Title: Lysine-specific demethylase (kdm3b), Danio rerio

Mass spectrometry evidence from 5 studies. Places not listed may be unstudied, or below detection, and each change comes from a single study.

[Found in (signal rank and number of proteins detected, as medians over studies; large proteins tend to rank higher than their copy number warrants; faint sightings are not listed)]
PAC2 cells	#1400 of 6400 (1 study)
embryo	#1500 of 5700 (2 studies, 1200 to 1700)
larva	#3600 of 6000 (1 study)
ventricle	#3400 of 5000 (1 study)
atrium	#3700 of 5300 (1 study)

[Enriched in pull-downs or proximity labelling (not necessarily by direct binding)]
BONCAT (DBCO-agarose click) pull-downs from whole zebrafish larvae | AHA-labeled (4 mM, 48 h) vs unlabeled control | quantified only in AHA 48 h (n=3)